== MIOS – Meiosis regulator for oocyte development in Chlorocebus sabaeus ==

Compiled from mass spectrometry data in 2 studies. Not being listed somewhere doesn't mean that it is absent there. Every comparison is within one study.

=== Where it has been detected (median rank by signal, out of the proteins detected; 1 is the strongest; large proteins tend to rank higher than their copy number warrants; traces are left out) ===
Vero E6 cells (Chlorocebus sabaeus with Severe acute respiratory syndrome coronavirus 2)  #2200 of 6100 (1 study)
Vero E6 cells  #2500 of 6100 (1 study)
COS-7 cells  #4100 of 7900 (1 study)